Protein content of differentiated human HepaRG cells after 24 h in DMSO vehicle [1-260 of 1824]

HepaRG is a human liver progenitor cell line that, once differentiated, contains hepatocyte-like cells expressing many drug-metabolizing enzymes. Here the cells received only the DMSO solvent for 24 h. They served as the vehicle control in a study of the organochlorine pesticide chlordecone and its alcohol metabolite chlordecol, and of how proteins are degraded.

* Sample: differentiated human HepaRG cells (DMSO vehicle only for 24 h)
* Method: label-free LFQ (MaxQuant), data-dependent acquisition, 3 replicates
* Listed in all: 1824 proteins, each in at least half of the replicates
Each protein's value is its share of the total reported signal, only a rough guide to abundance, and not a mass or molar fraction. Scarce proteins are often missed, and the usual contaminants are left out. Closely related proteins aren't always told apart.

* PPIA – Peptidyl-prolyl cis-trans isomerase A | 2.6%
* CES1 – Liver carboxylesterase 1 | 2.6%
* ENO1 – Alpha-enolase | 1.8%
* AKR1C1 – Aldo-keto reductase family 1 member C1 | 1.8%
* AKR1C2 – Aldo-keto reductase family 1 member C2 | 1.6%
* SOD2 – Superoxide dismutase [Mn], mitochondrial | 1.6%
* ACTB – Actin, cytoplasmic 1 | 1.6%
* GAPDH – Glyceraldehyde-3-phosphate dehydrogenase | 1.5%
* AKR1D1 – Aldo-keto reductase family 1 member D1 | 1.2%
* ADH1B – All-trans-retinol dehydrogenase [NAD(+)] ADH1B | 1.1%
* GSTA1 – Glutathione S-transferase A1 | 1.1%
* ATP5F1B – ATP synthase F(1) complex subunit beta, mitochondrial | 1.1%
* PRDX1 – Peroxiredoxin-1 | 1%
* EEF1A1P5/EEF1A1 – Putative elongation factor 1-alpha-like 3 | 0.91%
* ALDH1A1 – Aldehyde dehydrogenase 1A1 | 0.82%
* MDH2 – Malate dehydrogenase, mitochondrial | 0.8%
* ATP5F1A – ATP synthase F(1) complex subunit alpha, mitochondrial | 0.77%
* PKM – Pyruvate kinase PKM | 0.72%
* TKT – Transketolase | 0.67%
* HSPD1 – 60 kDa heat shock protein, mitochondrial | 0.67%
* ANXA2/ANXA2P2 – Annexin A2 | 0.63%
* TUBB4B – Tubulin beta-4B chain | 0.56%
* PEBP1 – Phosphatidylethanolamine-binding protein 1 | 0.56%
* AKR1C3 – Aldo-keto reductase family 1 member C3 | 0.53%
* HSPA8 – Heat shock cognate 71 kDa protein | 0.49%
* ALDOB – Fructose-bisphosphate aldolase B | 0.48%
* UGT1A6/UGT1A10/UGT1A5/… – UDP-glucuronosyltransferase 1A6 | 0.47%
* HSPA5 – Endoplasmic reticulum chaperone BiP | 0.46%
* PGK1 – Phosphoglycerate kinase 1 | 0.46%
* AKR1B10 – Aldo-keto reductase family 1 member B10 | 0.45%
* PFN1 – Profilin-1 | 0.45%
* TUBA4A – Tubulin alpha-4A chain | 0.45%
* TUBA1B – Tubulin alpha-1B chain | 0.42%
* HSPE1 – 10 kDa heat shock protein, mitochondrial | 0.41%
* ACSM2A – Acyl-coenzyme A synthetase ACSM2A, mitochondrial | 0.4%
* PTGR1 – Prostaglandin reductase 1 | 0.4%
* EPHX1 – Epoxide hydrolase 1 | 0.39%
* LDHA – L-lactate dehydrogenase A chain | 0.38%
* ACAA2 – 3-ketoacyl-CoA thiolase, mitochondrial | 0.38%
* TXN – Thioredoxin | 0.38%
* P4HB – Protein disulfide-isomerase | 0.36%
* TUBB – Tubulin beta chain | 0.36%
* ALDOA – Fructose-bisphosphate aldolase A | 0.35%
* CALM3/CALM2/CALM1 – Calmodulin-3 | 0.35%
* SOD1 – Superoxide dismutase [Cu-Zn] | 0.33%
* TST – Thiosulfate sulfurtransferase | 0.33%
* GATM – Glycine amidinotransferase, mitochondrial | 0.32%
* CALR – Calreticulin | 0.32%
* ALDH2 – Aldehyde dehydrogenase, mitochondrial | 0.32%
* IDH1 – Isocitrate dehydrogenase [NADP] cytoplasmic | 0.31%
* PDIA3 – Protein disulfide-isomerase A3 | 0.3%
* PRDX5 – Peroxiredoxin-5, mitochondrial | 0.3%
* MIF – Macrophage migration inhibitory factor | 0.3%
* TPI1 – Triosephosphate isomerase | 0.29%
* COX5A – Cytochrome c oxidase subunit 5A, mitochondrial | 0.28%
* FASN – Fatty acid synthase | 0.28%
* PCK2 – Phosphoenolpyruvate carboxykinase [GTP], mitochondrial | 0.28%
* RIDA – 2-iminobutanoate/2-iminopropanoate deaminase | 0.28%
* SELENBP1 – Methanethiol oxidase | 0.28%
* G6PD – Glucose-6-phosphate 1-dehydrogenase | 0.26%
* RPLP1 – Large ribosomal subunit protein P1 | 0.26%
* DECR1 – 2,4-dienoyl-CoA reductase [(3E)-enoyl-CoA-producing], mitochondrial | 0.26%
* PGAM1 – Phosphoglycerate mutase 1 | 0.26%
* CFL1 – Cofilin-1 | 0.26%
* PRDX3 – Thioredoxin-dependent peroxide reductase, mitochondrial | 0.25%
* NAMPT – Nicotinamide phosphoribosyltransferase | 0.25%
* ACSL1 – Long-chain-fatty-acid--CoA ligase 1 | 0.25%
* UGDH – UDP-glucose 6-dehydrogenase | 0.24%
* ASS1 – Argininosuccinate synthase | 0.24%
* CYB5A – Cytochrome b5 | 0.24%
* VDAC1 – Non-selective voltage-gated ion channel VDAC1 | 0.23%
* CTSD – Cathepsin D | 0.23%
* ALDH6A1 – Methylmalonate-semialdehyde/malonate-semialdehyde dehydrogenase [acylating], mitochondrial | 0.23%
* HSPA9 – Stress-70 protein, mitochondrial | 0.23%
* HSP90AB1 – Heat shock protein HSP 90-beta | 0.22%
* HSP90B1 – Endoplasmin | 0.22%
* PRDX6 – Peroxiredoxin-6 | 0.22%
* GSTA2 – Glutathione S-transferase A2 | 0.22%
* HADHB – Trifunctional enzyme subunit beta, mitochondrial | 0.22%
* CTSB – Cathepsin B | 0.22%
* NME2/NME2P1 – Nucleoside diphosphate kinase B | 0.21%
* ETFA – Electron transfer flavoprotein subunit alpha, mitochondrial | 0.21%
* DCXR – L-xylulose reductase | 0.21%
* PARK7 – Parkinson disease protein 7 | 0.21%
* EEF2 – Elongation factor 2 | 0.2%
* HSP90AA1 – Heat shock protein HSP 90-alpha | 0.2%
* MAOB – Amine oxidase [flavin-containing] B | 0.2%
* YWHAZ – 14-3-3 protein zeta/delta | 0.2%
* HSPB1 – Heat shock protein beta-1 | 0.2%
* GSTK1 – Glutathione S-transferase kappa 1 | 0.2%
* ACAT1 – Acetyl-CoA acetyltransferase, mitochondrial | 0.19%
* AHNAK – Neuroblast differentiation-associated protein AHNAK | 0.19%
* ECHS1 – Enoyl-CoA hydratase, mitochondrial | 0.19%
* EIF4A1 – Eukaryotic initiation factor 4A-I | 0.18%
* TPM4 – Tropomyosin alpha-4 chain | 0.18%
* SLC25A5 – ADP/ATP translocase 2 | 0.18%
* CANX – Calnexin | 0.18%
* TMSB10 – Thymosin beta-10 | 0.18%
* GPI – Glucose-6-phosphate isomerase | 0.18%
* COX6B1 – Cytochrome c oxidase subunit 6B1 | 0.18%
* ATP5PO – ATP synthase peripheral stalk subunit OSCP, mitochondrial | 0.17%
* ACAA1 – 3-ketoacyl-CoA thiolase, peroxisomal | 0.17%
* PRKAR2A – cAMP-dependent protein kinase type II-alpha regulatory subunit | 0.17%
* GLUD1/GLUD2 – Glutamate dehydrogenase 1, mitochondrial | 0.17%
* ACSM2B – Acyl-coenzyme A synthetase ACSM2B, mitochondrial | 0.17%
* VDAC2 – Non-selective voltage-gated ion channel VDAC2 | 0.17%
* HADH – Hydroxyacyl-coenzyme A dehydrogenase, mitochondrial | 0.17%
* HINT1 – Adenosine 5'-monophosphoramidase HINT1 | 0.16%
* ALDH7A1 – Alpha-aminoadipic semialdehyde dehydrogenase | 0.16%
* SCP2 – Sterol carrier protein 2 | 0.16%
* ATP5F1C – ATP synthase F(1) complex subunit gamma, mitochondrial | 0.16%
* NPM1 – Nucleophosmin | 0.16%
* COX5B – Cytochrome c oxidase subunit 5B, mitochondrial | 0.16%
* HADHA – Trifunctional enzyme subunit alpha, mitochondrial | 0.16%
* MDH1 – Malate dehydrogenase, cytoplasmic | 0.16%
* SLC25A3 – Solute carrier family 25 member 3 | 0.16%
* DPYSL2 – Dihydropyrimidinase-related protein 2 | 0.16%
* EHHADH – Peroxisomal bifunctional enzyme | 0.15%
* KRT18 – Keratin, type I cytoskeletal 18 | 0.15%
* EEF1B2 – Elongation factor 1-beta | 0.15%
* TUBB8 – Tubulin beta-8 chain | 0.15%
* AKR7A3 – Aldo-keto reductase family 7 member A3 | 0.15%
* CAT – Catalase | 0.15%
* NIPSNAP1 – Protein NipSnap homolog 1 | 0.15%
* RPSA – Small ribosomal subunit protein uS2 | 0.15%
* WASHC2C/WASHC2A – WASH complex subunit 2C | 0.15%
* BLVRB – Flavin reductase (NADPH) | 0.15%
* HIBADH – 3-hydroxyisobutyrate dehydrogenase, mitochondrial | 0.15%
* MAOA – Amine oxidase [flavin-containing] A | 0.15%
* GBE1 – 1,4-alpha-glucan-branching enzyme | 0.15%
* S100A10 – Protein S100-A10 | 0.14%
* AK2 – Adenylate kinase 2, mitochondrial | 0.14%
* PRDX2 – Peroxiredoxin-2 | 0.14%
* ALDH4A1 – Delta-1-pyrroline-5-carboxylate dehydrogenase, mitochondrial | 0.14%
* HNRNPK – Heterogeneous nuclear ribonucleoprotein K | 0.14%
* TUFM – Elongation factor Tu, mitochondrial | 0.14%
* RPL5 – Large ribosomal subunit protein uL18 | 0.14%
* ACY1 – Aminoacylase-1 | 0.14%
* DLD – Dihydrolipoyl dehydrogenase, mitochondrial | 0.14%
* GSTO1 – Glutathione S-transferase omega-1 | 0.13%
* RPS19 – Small ribosomal subunit protein eS19 | 0.13%
* HSD17B4 – Peroxisomal multifunctional enzyme type 2 | 0.13%
* ACADM – Medium-chain specific acyl-CoA dehydrogenase, mitochondrial | 0.13%
* IDH2 – Isocitrate dehydrogenase [NADP], mitochondrial | 0.13%
* ALDH1L1 – Cytosolic 10-formyltetrahydrofolate dehydrogenase | 0.13%
* ECH1 – Delta(3,5)-Delta(2,4)-dienoyl-CoA isomerase, mitochondrial | 0.13%
* RPS6 – Small ribosomal subunit protein eS6 | 0.13%
* GRHPR – Glyoxylate reductase/hydroxypyruvate reductase | 0.13%
* AKR1A1 – Aldo-keto reductase family 1 member A1 | 0.13%
* TAGLN2 – Transgelin-2 | 0.13%
* PHB1 – Prohibitin 1 | 0.13%
* GANAB – Neutral alpha-glucosidase AB | 0.13%
* ETFB – Electron transfer flavoprotein subunit beta | 0.12%
* ALDH3A2 – Aldehyde dehydrogenase family 3 member A2 | 0.12%
* ACO2 – Aconitate hydratase, mitochondrial | 0.12%
* HSPA1B/HSPA1A – Heat shock 70 kDa protein 1B | 0.12%
* GATD3 – Glutamine amidotransferase-like class 1 domain-containing protein 3, mitochondrial | 0.12%
* PLOD3 – Multifunctional procollagen lysine hydroxylase and glycosyltransferase LH3 | 0.12%
* FDPS – Farnesyl pyrophosphate synthase | 0.12%
* MYL12A/MYL12B – Myosin regulatory light chain 12A | 0.12%
* MGST1 – Microsomal glutathione S-transferase 1 | 0.12%
* PPIF – Peptidyl-prolyl cis-trans isomerase F, mitochondrial | 0.12%
* ANXA5 – Annexin A5 | 0.12%
* SHMT1 – Serine hydroxymethyltransferase, cytosolic | 0.12%
* RPS20 – Small ribosomal subunit protein uS10 | 0.12%
* RPS7 – Small ribosomal subunit protein eS7 | 0.12%
* TPP1 – Tripeptidyl-peptidase 1 | 0.12%
* ATP5PD – ATP synthase peripheral stalk subunit d, mitochondrial | 0.12%
* NCL – Nucleolin | 0.12%
* ATP5ME – ATP synthase F(0) complex subunit e, mitochondrial | 0.12%
* SUCLG2 – Succinate--CoA ligase [GDP-forming] subunit beta, mitochondrial | 0.11%
* ATP5F1D – ATP synthase F(1) complex subunit delta, mitochondrial | 0.11%
* ORM1 – Alpha-1-acid glycoprotein 1 | 0.11%
* MYH9 – Myosin-9 | 0.11%
* DDT/DDTL – D-dopachrome decarboxylase | 0.11%
* DPP7 – Dipeptidyl peptidase 2 | 0.11%
* NONO – Non-POU domain-containing octamer-binding protein | 0.11%
* RPL11 – Large ribosomal subunit protein uL5 | 0.11%
* YWHAE – 14-3-3 protein epsilon | 0.11%
* ACADVL – Very long-chain specific acyl-CoA dehydrogenase, mitochondrial | 0.11%
* TUBB2A – Tubulin beta-2A chain | 0.11%
* HPD – 4-hydroxyphenylpyruvate dioxygenase | 0.11%
* APMAP – Adipocyte plasma membrane-associated protein | 0.11%
* ECI1 – Enoyl-CoA delta isomerase 1, mitochondrial | 0.11%
* FH – Fumarate hydratase, mitochondrial | 0.1%
* PDLIM1 – PDZ and LIM domain protein 1 | 0.1%
* RPL27A – Large ribosomal subunit protein uL15 | 0.1%
* COX6A1 – Cytochrome c oxidase subunit 6A1, mitochondrial | 0.1%
* ACTN4 – Alpha-actinin-4 | 0.1%
* MAT1A – S-adenosylmethionine synthase isoform type-1 | 0.1%
* MSN – Moesin | 0.1%
* CBR1 – Carbonyl reductase [NADPH] 1 | 0.1%
* GOT2 – Aspartate aminotransferase, mitochondrial | 0.1%
* RPL12 – Large ribosomal subunit protein uL11 | 0.1%
* HNRNPA2B1 – Heterogeneous nuclear ribonucleoproteins A2/B1 | 0.099%
* GLRX – Glutaredoxin-1 | 0.094%
* EEF1G – Elongation factor 1-gamma | 0.094%
* RPL6 – Large ribosomal subunit protein eL6 | 0.093%
* RPL27 – Large ribosomal subunit protein eL27 | 0.093%
* PDIA4 – Protein disulfide-isomerase A4 | 0.093%
* CYP3A4/CYP3A7 – Cytochrome P450 3A4 | 0.093%
* RPS4X – Small ribosomal subunit protein eS4, X isoform | 0.093%
* ANXA1 – Annexin A1 | 0.093%
* SULT1A1/SULT1A2 – Sulfotransferase 1A1 | 0.092%
* ALDH9A1 – 4-trimethylaminobutyraldehyde dehydrogenase | 0.092%
* HSD17B10 – 3-hydroxyacyl-CoA dehydrogenase type-2 | 0.091%
* RPS3A – Small ribosomal subunit protein eS1 | 0.091%
* GDI2 – Rab GDP dissociation inhibitor beta | 0.091%
* ERP29 – Endoplasmic reticulum resident protein 29 | 0.091%
* ANXA6 – Annexin A6 | 0.091%
* PPA2 – Inorganic pyrophosphatase 2, mitochondrial | 0.091%
* PRKCSH – Glucosidase 2 subunit beta | 0.091%
* HMGCS2 – Hydroxymethylglutaryl-CoA synthase, mitochondrial | 0.09%
* TGM2 – Protein-glutamine gamma-glutamyltransferase 2 | 0.09%
* YWHAB – 14-3-3 protein beta/alpha | 0.089%
* SDHA – Succinate dehydrogenase [ubiquinone] flavoprotein subunit, mitochondrial | 0.089%
* MYL6 – Myosin light polypeptide 6 | 0.089%
* RPL23A – Large ribosomal subunit protein uL23 | 0.089%
* TMT1B – Thiol S-methyltransferase TMT1B | 0.089%
* RPS12 – Small ribosomal subunit protein eS12 | 0.089%
* MTCH2 – Mitochondrial carrier homolog 2 | 0.089%
* HAO1 – 2-Hydroxyacid oxidase 1 | 0.089%
* RPL7 – Large ribosomal subunit protein uL30 | 0.089%
* CYFIP1/CYFIP2 – Cytoplasmic FMR1-interacting protein 1 | 0.088%
* RPL26/RPL26L1 – Large ribosomal subunit protein uL24 | 0.088%
* UQCRB – Cytochrome b-c1 complex subunit 7 | 0.088%
* PPIB – Peptidyl-prolyl cis-trans isomerase B | 0.088%
* GOT1 – Aspartate aminotransferase, cytoplasmic | 0.087%
* SHMT2 – Serine hydroxymethyltransferase, mitochondrial | 0.087%
* RPL10A – Large ribosomal subunit protein uL1 | 0.087%
* COX6C – Cytochrome c oxidase subunit 6C | 0.087%
* ACSL5 – Long-chain-fatty-acid--CoA ligase 5 | 0.086%
* CPS1 – Carbamoyl-phosphate synthase [ammonia], mitochondrial | 0.086%
* RPL13 – Large ribosomal subunit protein eL13 | 0.086%
* MT-CO2 – Cytochrome c oxidase subunit 2 | 0.085%
* RAN – GTP-binding nuclear protein Ran | 0.085%
* TALDO1 – Transaldolase | 0.085%
* COX4I1 – Cytochrome c oxidase subunit 4 isoform 1, mitochondrial | 0.085%
* MRPL12 – Large ribosomal subunit protein bL12m | 0.084%
* CAVIN1 – Caveolae-associated protein 1 | 0.083%
* AIFM1 – Apoptosis-inducing factor 1, mitochondrial | 0.083%
* PCBP1 – Poly(rC)-binding protein 1 | 0.082%
* UQCRC1 – Cytochrome b-c1 complex subunit 1, mitochondrial | 0.082%
* EEF1D – Elongation factor 1-delta | 0.082%
* PDIA6 – Protein disulfide-isomerase A6 | 0.082%
* DLST – Dihydrolipoyllysine-residue succinyltransferase component of 2-oxoglutarate dehydrogenase complex, mitochondrial | 0.081%
* GCDH – Glutaryl-CoA dehydrogenase, mitochondrial | 0.08%
* ECHDC3 – Enoyl-CoA hydratase domain-containing protein 3, mitochondrial | 0.08%
* ADH5 – Alcohol dehydrogenase class-3 | 0.08%
* EIF5A/EIF5AL1/EIF5A2 – Eukaryotic translation initiation factor 5A-1 | 0.079%
* RPS18 – Small ribosomal subunit protein uS13 | 0.079%
* RPS8 – Small ribosomal subunit protein eS8 | 0.079%
* PGD – 6-phosphogluconate dehydrogenase, decarboxylating | 0.079%
* RPS21 – Small ribosomal subunit protein eS21 | 0.078%
* SORD – Sorbitol dehydrogenase | 0.078%
* PPA1 – Inorganic pyrophosphatase | 0.078%
* ACAT2 – Acetyl-CoA acetyltransferase, cytosolic | 0.078%
* AGXT – Alanine--glyoxylate aminotransferase | 0.078%
* ABHD14B – Putative protein-lysine deacylase ABHD14B | 0.078%
* RPL22 – Large ribosomal subunit protein eL22 | 0.078%

Drug- and steroid-metabolizing enzymes rank near the top: liver carboxylesterase CES1, several aldo-keto reductases (AKR1C1, AKR1C2, AKR1D1), ADH1B and GSTA1. These reflect hepatocyte-like differentiation. Glycolytic enzymes, mitochondrial ATP synthase subunits and cytoskeletal proteins make up much of the rest.